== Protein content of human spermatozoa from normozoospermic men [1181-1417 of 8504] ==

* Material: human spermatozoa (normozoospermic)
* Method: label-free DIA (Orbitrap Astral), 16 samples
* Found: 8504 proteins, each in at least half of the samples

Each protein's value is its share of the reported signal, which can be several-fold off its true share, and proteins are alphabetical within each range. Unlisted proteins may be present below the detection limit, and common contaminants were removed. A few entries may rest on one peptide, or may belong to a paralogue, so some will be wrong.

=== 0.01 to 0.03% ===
* AACS
* AASDHPPT
* ABCB6
* ABCB7
* ABCF1
* ACACA
* ACADSB
* ACTL10
* ACTN4
* AGPAT3
* AKR7A2
* ALDH4A1
* ALDH7A1
* ALG5
* ALMS1
* ANKEF1
* ANKRD28
* AP1M1
* APOE
* ATG3
* ATP5PF
* ATP6V1H
* BAG2
* BCAP31
* BPNT1
* C10orf62
* CAMK1
* CAMKK2
* CAPN1
* CAPNS1
* CAPNS2
* CBR3
* CCDC27
* CCDC39
* CCDC40
* CCDC65
* CCDC90B
* CD38
* CD81
* CDC37
* CFAP206
* CFAP43
* CFAP47
* CFAP65
* CFAP77
* CFAP91
* CHDH
* CHMP4B
* CIMIP4
* CKMT1A
* CLGN
* CLPTM1
* CNP
* CNRIP1
* COMT
* COPS3
* COPS5
* COPS6
* COX6B1
* CPNE3
* CSNK1A1
* CT47A1
* CXCL16
* CYP2J2
* CZIB
* DCTN3
* DDX39A
* DEFB129
* DMAC2L
* DNAH1
* DNAI3
* DNAI7
* DNAL1
* DPM1
* DRC1
* DYNLT1
* DYNLT2B
* ECPAS
* EFCAB10
* EFCAB14
* EIF2B2
* EIF3F
* EIF3I
* EIF4A2
* EIF4G1
* EIF5B
* ELOVL5
* EML2
* ERLEC1
* ERO1A
* EXOC3
* FAM174A
* FBLN2
* FBXW9
* FDXR
* FKBP11
* FOLH1
* FSTL1
* FXR1
* GAPVD1
* GDPD1
* GLO1
* GNL1
* GPC4
* GPC6
* GPD2
* GSN
* HGD
* HIBCH
* HINT3
* HNRNPK
* HSD17B4
* HSDL1
* HSDL2
* HSP90AB4P
* HSPA4
* HSPBP1
* IER3IP1
* JUND
* KIF5C
* KPNA6
* KRT8
* LAMA5
* LAMP2
* LEFTY1
* LETMD1
* LGALS3BP
* LIPT2
* LMNB2
* LPP
* LYZL2
* MAPK15
* MAT2A
* MDH1B
* MNS1
* MSMB
* MT-CYB
* MT-ND2
* MT-ND3
* MT-ND6
* MTX2
* MXRA5
* MYDGF
* MYO6
* NAA15
* NDRG1
* NDUFA11
* NDUFA5
* NDUFB2
* NDUFB7
* NDUFV1
* NIPSNAP2
* NOMO2
* NOTCH1
* NUDC
* NUP58
* NUP62
* NUTF2
* OPA1
* ORM1
* PGLS
* PGM3
* PHKB
* PITHD1
* PLA1A
* PLBD2
* PLCH1
* PLIN3
* PNPLA6
* PPP3CA
* PPP6R1
* PPP6R3
* PRCP
* PRDX3
* PRKCD
* PRPSAP1
* PRPSAP2
* PRR30
* PSAT1
* PSMA2
* PSMD4
* PSME2
* PSMF1
* PTGES
* PTGR2
* PTRHD1
* RAB4B
* RDH11
* RGS22
* RIC8A
* RPL13A
* RPL17
* RPL23
* RPL29
* RPL3
* RPL7A
* RPS23
* RPS27L
* SDF2L1
* SDR39U1
* SEC61B
* SHMT1
* SIL1
* SNX9
* SPAG8
* SPATA20
* SPEF2
* STAT5A
* STX12
* STYXL1
* SUN3
* SYNE1
* TEX50
* TFAM
* THNSL1
* TIPRL
* TMEFF2
* TMEM53
* TMT1A
* TMX1
* TOR1AIP1
* TP53I11
* TPM3
* TPTE
* TRIP13
* TSPAN1
* TSSK1B
* TTC29
* TXN
* TXNDC2
* UAP1
* UBE2M
* VPS26A
* VPS4B
* VRK3
* XPO4
* ZNRD2